# Sus scrofa NP_001231485.1 aminoacyl tRNA synthase complex-interacting multifunctional protein 2 isoform 1

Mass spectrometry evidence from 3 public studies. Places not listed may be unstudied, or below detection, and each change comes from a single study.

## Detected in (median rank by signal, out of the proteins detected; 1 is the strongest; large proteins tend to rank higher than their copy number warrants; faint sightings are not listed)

• muscle satellite cells | no. 540 of 2700 (1 study)
• skeletal muscle (thigh) | no. 1000 of 1700 (1 study)
• skeletal muscle | no. 1000 of 1800 (2 studies, 900 to 1200)
• skeletal muscle (upper arm) | no. 1000 of 1600 (1 study)